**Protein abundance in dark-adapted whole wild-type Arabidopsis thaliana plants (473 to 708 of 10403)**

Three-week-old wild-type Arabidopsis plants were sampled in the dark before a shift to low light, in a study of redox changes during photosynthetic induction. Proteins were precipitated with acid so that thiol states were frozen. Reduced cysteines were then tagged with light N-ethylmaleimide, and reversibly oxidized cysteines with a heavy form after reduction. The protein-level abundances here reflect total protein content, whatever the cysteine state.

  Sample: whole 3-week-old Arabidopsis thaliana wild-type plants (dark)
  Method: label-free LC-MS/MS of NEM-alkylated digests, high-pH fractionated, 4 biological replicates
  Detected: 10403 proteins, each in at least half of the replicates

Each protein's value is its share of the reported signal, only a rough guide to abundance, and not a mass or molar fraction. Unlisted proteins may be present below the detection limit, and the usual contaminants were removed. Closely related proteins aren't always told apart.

473. PP7 Serine/threonine-protein phosphatase 7 [Q9FN02]	0.038%
474. CLPP4 ATP-dependent Clp protease proteolytic subunit 4, chloroplastic [Q94B60]	0.038%
475. At5g47840 Adenylate kinase 2, chloroplastic [Q9FIJ7]	0.038%
476. TRR14 At4g10300 [Q9SV91]	0.038%
477. PPD6 PsbP domain-containing protein 6, chloroplastic [Q9LXX5]	0.038%
478. PDIL1-1 Protein disulfide isomerase-like 1-1 [Q9XI01]	0.038%
479. AIG2B Protein AIG2 B [Q9MBH2]	0.038%
480. MS1 5-methyltetrahydropteroyltriglutamate--homocysteine methyltransferase 1 [O50008]	0.038%
481. PLAT1 PLAT domain-containing protein 1 [O65660]	0.038%
482. VHA-a3 V-type proton ATPase subunit a3 [Q8W4S4]	0.038%
483. LOS1 Elongation factor 2 [Q9ASR1]	0.038%
484. RPS12C Small ribosomal subunit protein eS12y [Q9SKZ3]	0.037%
485. PNSL5 Photosynthetic NDH subunit of lumenal location 5, chloroplastic [Q9ASS6]	0.037%
486. GRF8 14-3-3-like protein G-BOX factor 14 kappa [P48348]	0.037%
487. HHO5 Transcription factor HHO5 [F4JRB0]	0.037%
488. ERD14 Dehydrin ERD14 [P42763]	0.037%
489. RANBP1A Ran-binding protein 1 homolog a [Q9LMK7]	0.037%
490. MFP1 MAR-binding filament-like protein 1 [Q9LW85]	0.037%
491. UCRQ-2 Cytochrome b-c1 complex subunit 8-2, mitochondrial [Q9FLB7]	0.037%
492. GDSL1 GDSL-like Lipase/Acylhydrolase superfamily protein [A0A1P8ASL8]	0.037%
493. MP3 Probable steroid-binding protein 3 [Q9SK39]	0.037%
494. OMT1 Flavone 3'-O-methyltransferase 1 [Q9FK25]	0.037%
495. NHL3 NDR1/HIN1-like protein 3 [Q9FNH6]	0.037%
496. RPS2A Small ribosomal subunit protein uS5z [Q8L8Y0]	0.037%
497. STR9 Rhodanese-like domain-containing protein 9, chloroplastic [O48529]	0.037%
498. HSD1 11-beta-hydroxysteroid dehydrogenase 1A [P0DKC5]	0.037%
499. RPS14B Small ribosomal subunit protein uS11y [Q9CAX6]	0.036%
500. ABCI6 ABC transporter I family member 6, chloroplastic [Q9CAF5]	0.036%
501. GAPA-2 Glyceraldehyde-3-phosphate dehydrogenase [A0A1P8APR6]	0.036%
502. RPL7D Large ribosomal subunit protein uL30w [Q9LHP1]	0.036%
503. SHM4 Serine hydroxymethyltransferase 4 [O23254]	0.036%
504. RPL27B Large ribosomal subunit protein eL27y [Q8LCL3]	0.036%
505. PDX11 Pyridoxal 5'-phosphate synthase subunit PDX1.1 [O80448]	0.036%
506. SSU1 3-isopropylmalate dehydratase small subunit 1 [Q9ZW85]	0.036%
507. RHON1 Rho termination factor [A0A1P8AM12]	0.036%
508. LHCB4.3 Chlorophyll a-b binding protein CP29.3, chloroplastic [Q9S7W1]	0.036%
509. CLO 110 kDa U5 small nuclear ribonucleoprotein component CLO [Q9LNC5]	0.035%
510. HCF244 Protein HIGH CHLOROPHYLL FLUORESCENCE PHENOTYPE 244, chloroplastic [O65502]	0.035%
511. ACLB-1 ATP-citrate synthase beta chain protein 1 [Q9C522]	0.035%
512. AT1G76010 Alba DNA/RNA-binding protein [Q93VA8]	0.035%
513. SAPX L-ascorbate peroxidase [F4JFY5]	0.035%
514. TIC62 Protein TIC 62, chloroplastic [Q8H0U5]	0.035%
515. GLB1 Nitrogen regulatory protein P-II homolog [Q9ZST4]	0.035%
516. CLC2 Clathrin light chain 2 [O04209]	0.035%
517. HEMC Porphobilinogen deaminase, chloroplastic [Q43316]	0.035%
518. MAP65-1 65-kDa microtubule-associated protein 1 [Q9FLP0]	0.035%
519. At3g44620 acid phosphatase [F4J355]	0.034%
520. FKBP15-2 Peptidyl-prolyl cis-trans isomerase FKBP15-2 [Q38936]	0.034%
521. LRX3 Leucine-rich repeat extensin-like protein 3 [Q9T0K5]	0.034%
522. NAA15 Tetratricopeptide repeat (TPR)-containing protein [F4HS68]	0.034%
523. petB Cytochrome b6 [P56773]	0.034%
524. CIB22 NADH dehydrogenase [ubiquinone] 1 beta subcomplex subunit 9 [Q945M1]	0.034%
525. AT5G24490 30S ribosomal protein [Q94K97]	0.034%
526. SAC7 Phosphoinositide phosphatase SAC7 [Q9C5G5]	0.034%
527. ARFA1B ADP-ribosylation factor [A0A1P8BDK6]	0.034%
528. GSTU5 Glutathione S-transferase U5 [P46421]	0.034%
529. OASB Cysteine synthase, chloroplastic/chromoplastic [P47999]	0.034%
530. PORB Protochlorophyllide reductase B, chloroplastic [P21218]	0.034%
531. At1g78820 EP1-like glycoprotein 1 [Q9ZVA1]	0.033%
532. rpl32 Large ribosomal subunit protein bL32c [P61847]	0.033%
533. CSLB06 Cellulose synthase-like B6 [A0A1P8B5D7]	0.033%
534. PSB33 Rieske (2Fe-2S) domain-containing protein [Q9C9I7]	0.033%
535. RPL9B Large ribosomal subunit protein uL6z/uL6y [P49209]	0.033%
536. SHM7 Serine hydroxymethyltransferase 7 [Q84WV0]	0.033%
537. AT3G22520 Spindle assembly abnormal protein [Q9LJ94]	0.033%
538. CPX1 Coproporphyrinogen-III oxidase 1, chloroplastic [Q9LR75]	0.033%
539. FKBP12 Peptidyl-prolyl cis-trans isomerase FKBP12 [Q8LGG0]	0.033%
540. FKBP16-4 Peptidyl-prolyl cis-trans isomerase FKBP16-4, chloroplastic [Q9SR70]	0.033%
541. ycf3 Photosystem I assembly protein Ycf3 [P61843]	0.033%
542. YchF1 Obg-like ATPase 1 [Q9SA73]	0.033%
543. UMK3 UMP-CMP kinase 3 [O04905]	0.033%
544. At1g15140 F9L1.8 protein [Q9XI55]	0.033%
545. RPL18B Large ribosomal subunit protein eL18y [P42791]	0.032%
546. AT1G36390 GrpE protein homolog [Q9C8X4]	0.032%
547. RD2 Adenine nucleotide alpha hydrolases-like superfamily protein [Q9SIJ8]	0.032%
548. DDB1B DNA damage-binding protein 1b [O49552]	0.032%
549. At2g20360 NADH dehydrogenase [ubiquinone] 1 alpha subcomplex subunit 9, mitochondrial [Q9SK66]	0.032%
550. TOM9-2 Mitochondrial import receptor subunit TOM9-2 [Q9FNC9]	0.032%
551. GRF5 14-3-3-like protein GF14 upsilon [P42645]	0.032%
552. OEP6 At3g63160 [Q9M1X3]	0.032%
553. GSTL2 Glutathione S-transferase L2, chloroplastic [Q9M2W2]	0.032%
554. MPPalpha1 Probable mitochondrial-processing peptidase subunit alpha-1, mitochondrial [Q9ZU25]	0.032%
555. ACT2 Actin-2 [Q96292]	0.032%
556. RPS13A Small ribosomal subunit protein uS15z [P59223]	0.032%
557. CCOAOMT1 Caffeoyl-CoA O-methyltransferase 1 [O49499]	0.032%
558. FRO1 NADH dehydrogenase [ubiquinone] iron-sulfur protein 4, mitochondrial [Q9FJW4]	0.032%
559. At4g20750 NAD(P)-binding Rossmann-fold superfamily protein [A0A1P8B7H4]	0.032%
560. RPL5A Large ribosomal subunit protein uL18z [Q8LBI1]	0.032%
561. TIF3F1 Eukaryotic translation initiation factor 3 subunit F [O04202]	0.032%
562. SYP121 Syntaxin-121 [Q9ZSD4]	0.031%
563. FQR1 NAD(P)H dehydrogenase (quinone) FQR1 [Q9LSQ5]	0.031%
564. AHA2 ATPase 2, plasma membrane-type [P19456]	0.031%
565. At1g78850 EP1-like glycoprotein 3 [Q9ZVA4]	0.031%
566. METK4 S-adenosylmethionine synthase 4 [Q9LUT2]	0.031%
567. AOR NADPH-dependent alkenal/one oxidoreductase, chloroplastic [Q9ZUC1]	0.031%
568. U2A' U2 small nuclear ribonucleoprotein A' [P43333]	0.031%
569. CCT2 T-complex protein 1 subunit beta [Q940P8]	0.031%
570. RPL35B Large ribosomal subunit protein uL29y [O80626]	0.031%
571. 4CLL9 4-coumarate--CoA ligase-like 9 [Q84P23]	0.031%
572. At1g29660 GDSL esterase/lipase At1g29660 [Q9C7N5]	0.031%
573. At1g52740 Probable histone H2A variant 3 [Q9C944]	0.031%
574. At3g05900 Neurofilament protein-like protein [A0A1I9LR13]	0.031%
575. ATS1 Glycerol-3-phosphate acyltransferase, chloroplastic [Q43307]	0.031%
576. RPL7AA Large ribosomal subunit protein eL8z [P49692]	0.031%
577. ATHX Thioredoxin X, chloroplastic [Q8LD49]	0.031%
578. CLPR2 ATP-dependent Clp protease proteolytic subunit-related protein 2, chloroplastic [Q9XJ36]	0.031%
579. XCT Protein XAP5 CIRCADIAN TIMEKEEPER [Q8H110]	0.031%
580. HDT3 Histone deacetylase HDT3 [Q9LZR5]	0.031%
581. At4g27700 Rhodanese-like domain-containing protein 14, chloroplastic [Q94A65]	0.031%
582. GRF7 14-3-3-like protein GF14 nu [Q96300]	0.031%
583. CPGK2 Phosphoglycerate kinase [F4I3L1]	0.031%
584. ATPA ATP synthase subunit alpha, mitochondrial [P92549]	0.03%
585. LIL3.2 Light-harvesting complex-like protein 3 isotype 2, chloroplastic [Q6NKS4]	0.03%
586. At2g25970 F17H15.1/F17H15.1 [O82762]	0.03%
587. TIL Temperature-induced lipocalin-1 [Q9FGT8]	0.03%
588. GSA2 Glutamate-1-semialdehyde 2,1-aminomutase 2, chloroplastic [Q42522]	0.03%
589. At4g13360 3-hydroxyisobutyryl-CoA hydrolase-like protein 3, mitochondrial [Q9T0K7]	0.03%
590. MJC20.18 Uncharacterized protein At5g42070 [Q8RWR9]	0.03%
591. CBSX3 CBS domain-containing protein CBSX3, mitochondrial [Q9LEV3]	0.03%
592. RPS7A Small ribosomal subunit protein eS7z [Q9C514]	0.03%
593. BG_PPAP glucan endo-1,3-beta-D-glucosidase [F4K020]	0.03%
594. PAP8 Probable plastid-lipid-associated protein 8, chloroplastic [Q941D3]	0.03%
595. ZW9 At1g58270/F19C14_8 [Q9SLV3]	0.03%
596. At3g03920 Putative H/ACA ribonucleoprotein complex subunit 1-like protein 1 [Q8VZT0]	0.03%
597. RPS20A Small ribosomal subunit protein uS10z/uS10x [P49200]	0.03%
598. MGO3.1 Protein PXR1-like [A0A1P8BGJ5]	0.03%
599. At3g12260 NADH dehydrogenase [ubiquinone] 1 alpha subcomplex subunit 6 [Q9LHI0]	0.03%
600. PXG3 Probable peroxygenase 3 [O22788]	0.03%
601. At2g21160 Translocon-associated protein subunit alpha [P45434]	0.029%
602. HBP1 At1g17100 [Q9SHG8]	0.029%
603. FDH Formate dehydrogenase, mitochondrial [A0A1P8B9L1]	0.029%
604. NTF2A Nuclear transport factor 2A [Q9FZK4]	0.029%
605. PAP11 Probable plastid-lipid-associated protein 11, chloroplastic [O81304]	0.029%
606. RGGA RGG repeats nuclear RNA binding protein A [O23523]	0.029%
607. AT1G29250 Alba DNA/RNA-binding protein [Q9LP53]	0.029%
608. PER34 Peroxidase 34 [Q9SMU8]	0.029%
609. CHLI1 Magnesium-chelatase subunit ChlI-1, chloroplastic [P16127]	0.029%
610. VDAC3 Mitochondrial outer membrane protein porin 3 [Q9SMX3]	0.029%
611. PPD3 PsbP domain-containing protein 3, chloroplastic [Q9S720]	0.029%
612. DL4250W At4g16450 [Q84W12]	0.029%
613. GLO1 Glycolate oxidase 1 [Q9LRR9]	0.029%
614. At1g77710 Ubiquitin-fold modifier 1 [Q9CA23]	0.029%
615. LFNR2 Ferredoxin--NADP reductase, leaf isozyme 2, chloroplastic [Q8W493]	0.029%
616. RD21A Cysteine proteinase RD21A [P43297]	0.029%
617. BRR2A DExH-box ATP-dependent RNA helicase DExH12 [Q9SYP1]	0.029%
618. AT5G03660 RAB6-interacting golgin [Q940P0]	0.029%
619. GRXS16 Bifunctional monothiol glutaredoxin-S16, chloroplastic [Q8H7F6]	0.029%
620. SYP71 Syntaxin-71 [Q9SF29]	0.029%
621. F13G24.260 Furry [Q9SD78]	0.028%
622. PGK3 Phosphoglycerate kinase 3, cytosolic [Q9SAJ4]	0.028%
623. F13I12.120 Thylakoid soluble phosphoprotein [Q9SD66]	0.028%
624. MAH20.10 Ribosomal RNA small subunit methyltransferase J [Q93VT6]	0.028%
625. THI1 Thiamine thiazole synthase, chloroplastic [Q38814]	0.028%
626. AAC1 ADP,ATP carrier protein 1, mitochondrial [P31167]	0.028%
627. ATG1A Serine/threonine-protein kinase ATG1a [Q94C95]	0.028%
628. At3g21600 Senescence/dehydration-associated protein-like protein [A0A1I9LSF2]	0.028%
629. HEMB1 Delta-aminolevulinic acid dehydratase 1, chloroplastic [Q9SFH9]	0.028%
630. RPL8A Large ribosomal subunit protein uL2z [P46286]	0.028%
631. FER3 Ferritin-3, chloroplastic [Q9LYN2]	0.028%
632. At4g13200 Uncharacterized protein At4g13200, chloroplastic [Q8LDV3]	0.028%
633. At3g23600 AT3g23600/MDB19_9 [Q9LUG8]	0.028%
634. DEK3 DEK domain-containing chromatin-associated protein 3 [Q9SUA1]	0.028%
635. RPL10C Large ribosomal subunit protein uL16x [Q93W22]	0.028%
636. At1g09130 ATP-dependent Clp protease proteolytic subunit [F4HZE0]	0.028%
637. F6N15.2 ARM repeat superfamily protein [O81325]	0.028%
638. AIG2LB AIG2-like protein B [Q9FIX1]	0.027%
639. SG1 protein SLOW GREEN 1, chloroplastic [Q9LS48]	0.027%
640. F24D7.19 At1g63610 [Q9CAC8]	0.027%
641. ALB3 63 kDa inner membrane family protein [F4IJM1]	0.027%
642. TIF3C1 Eukaryotic translation initiation factor 3 subunit C [O49160]	0.027%
643. At2g21580 40S ribosomal protein S25 [F4IHJ8]	0.027%
644. NAP1;3 Nucleosome assembly protein 1;3 [Q94K07]	0.027%
645. SR34 Serine/arginine-rich-splicing factor SR34 [O22315]	0.027%
646. PRF1 Profilin-1 [Q42449]	0.027%
647. PAP6 Plastid-lipid-associated protein 6, chloroplastic [Q9LW57]	0.027%
648. ACO4 1-aminocyclopropane-1-carboxylate oxidase 4 [Q06588]	0.027%
649. RPL21 Large ribosomal subunit protein bL21c [P51412]	0.027%
650. At1g52510 Alpha/beta-Hydrolases superfamily protein [Q8VZ57]	0.027%
651. CML12 Calmodulin-like protein 12 [P25071]	0.027%
652. MLP43 MLP-like protein 43 [Q9SSK5]	0.027%
653. PPC3-1.2 Probable protein phosphatase 2C 20 [Q9SIU8]	0.027%
654. NIT1 Nitrilase 1 [P32961]	0.027%
655. CLPP2 ATP-dependent Clp protease proteolytic subunit 2, mitochondrial [Q9FN42]	0.027%
656. ZAT12 Zinc finger protein ZAT12 [Q42410]	0.027%
657. At5g22580 Stress-response A/B barrel domain-containing protein At5g22580 [Q9FK81]	0.027%
658. ASNAP2 Alpha-soluble NSF attachment protein 2 [Q9SPE6]	0.027%
659. TUBB2 Tubulin beta-2 chain [Q56YW9]	0.026%
660. ASP5 Aspartate aminotransferase, chloroplastic [P46248]	0.026%
661. PDIL1-4 Protein disulfide isomerase-like 1-4 [Q9FF55]	0.026%
662. psbD Photosystem II D2 protein [P56761]	0.026%
663. ACT7 Actin-7 [P53492]	0.026%
664. At3g16530 Lectin-like protein At3g16530 [Q9LK72]	0.026%
665. APT1 adenine phosphoribosyltransferase [F4HSX1]	0.026%
666. OEP163 Outer envelope pore protein 16-3, chloroplastic/mitochondrial [O48528]	0.026%
667. VHA-A V-type proton ATPase catalytic subunit A [O23654]	0.026%
668. PRPS6 Translation elongation factor EF1B/ribosomal protein S6 family protein [A0A1P8AV66]	0.026%
669. CHLP Geranylgeranyl diphosphate reductase, chloroplastic [Q9CA67]	0.026%
670. PSAD2 Photosystem I reaction center subunit II-2, chloroplastic [Q9SA56]	0.026%
671. HP30-1 Chloroplastic import inner membrane translocase subunit HP30-1 [Q9SCK3]	0.026%
672. RPN10 26S proteasome non-ATPase regulatory subunit 4 homolog [P55034]	0.026%
673. NADP-MDH Malate dehydrogenase [F4KEX3]	0.025%
674. UPM1 S-adenosyl-L-methionine-dependent uroporphyrinogen III methyltransferase, chloroplastic [Q42606]	0.025%
675. PAT2 AP-3 complex subunit beta [F4IWW1]	0.025%
676. SVB At1g56580/F25P12_18 [Q9FXB0]	0.025%
677. PPI1 Proton pump-interactor 1 [O23144]	0.025%
678. PMD2 Peroxisomal and mitochondrial division factor 2 [Q9SHJ6]	0.025%
679. GGPPS1 Heterodimeric geranylgeranyl pyrophosphate synthase large subunit 1, chloroplastic [P34802]	0.025%
680. AT4G27640 ARM repeat superfamily protein [Q8W498]	0.025%
681. BRF2 Cyclin/Brf1-like TBP-binding protein [A0A1I9LNM0]	0.025%
682. GLYK P-loop containing nucleoside triphosphate hydrolases superfamily protein [F4HS63]	0.025%
683. DJ1D Protein DJ-1 homolog D [Q9M8R4]	0.025%
684. RPS4A Small ribosomal subunit protein eS4z [Q93VH9]	0.025%
685. MCL19.6 28 kDa heat/acid-stable phosphoprotein-like protein [Q9FNM0]	0.025%
686. PMM Phosphomannomutase [O80840]	0.025%
687. PGIP2 Polygalacturonase inhibitor 2 [Q9M5J8]	0.025%
688. HVT1 DExH-box ATP-dependent RNA helicase DExH6 [F4INY4]	0.025%
689. NAGK Acetylglutamate kinase, chloroplastic [Q9SCL7]	0.025%
690. psbA Photosystem II protein D1 [P83755]	0.025%
691. PDIL2-1 Protein disulfide-isomerase like 2-1 [O22263]	0.025%
692. F21O3.19 2Fe-2S ferredoxin-like superfamily protein [Q9SRR8]	0.025%
693. GLDP1 Glycine dehydrogenase (decarboxylating) 1, mitochondrial [Q94B78]	0.025%
694. AT4G19570 Chaperone DnaJ-domain superfamily protein [Q84TH2]	0.025%
695. At3g49470 Nascent polypeptide-associated complex subunit alpha-like protein 2 [Q94JX9]	0.025%
696. PAG1 Proteasome subunit alpha type-3 [O23715]	0.024%
697. GLYR1 Glyoxylate/succinic semialdehyde reductase 1 [Q9LSV0]	0.024%
698. TIF3E1 Eukaryotic translation initiation factor 3 subunit E [Q9C5Z3]	0.024%
699. At5g42765 Plasma membrane fusion protein [F4K329]	0.024%
700. CBR2 NADH-cytochrome b5 reductase-like protein [P83291]	0.024%
701. At2g36145 Expressed protein [Q8VXY0]	0.024%
702. RPS13B Small ribosomal subunit protein uS15y [P59224]	0.024%
703. RPL14A Large ribosomal subunit protein eL14z [Q9SIM4]	0.024%
704. AGT1 Serine--glyoxylate aminotransferase [Q56YA5]	0.024%
705. RPL34C Large ribosomal subunit protein eL34x [Q9LJW6]	0.024%
706. RPS27A Small ribosomal subunit protein eS27z [O64650]	0.024%
707. IF3-2 Translation initiation factor IF3-2, chloroplastic [O82234]	0.024%
708. At4g34730 Probable ribosome-binding factor A, chloroplastic [O65693]	0.024%